Cryptococcus neoformans SSA1 (Transcriptional coregulator SSA1) [J9VZ70]

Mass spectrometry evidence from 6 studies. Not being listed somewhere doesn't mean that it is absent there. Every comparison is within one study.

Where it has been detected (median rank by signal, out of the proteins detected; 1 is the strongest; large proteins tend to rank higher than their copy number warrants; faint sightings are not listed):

cultured cells: no. 2 of 2700 (3 studies, 2 to 40)
macrophages (Mus musculus with Cryptococcus neoformans with Klebsiella pneumoniae): no. 54 of 5800 (1 study)
macrophages (Mus musculus with Cryptococcus neoformans): no. 600 of 6400 (1 study)

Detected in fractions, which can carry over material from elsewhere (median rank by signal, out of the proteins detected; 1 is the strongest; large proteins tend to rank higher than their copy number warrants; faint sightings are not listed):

cultured cells, cytoplasm: no. 7 of 820 (1 study)

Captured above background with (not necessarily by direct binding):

anti-HA pull-downs from Cryptococcus neoformans var. grubii H99 cells grown in YPD | Dnj4-HA pull-down vs untagged wild-type control | 2.3x (n=2)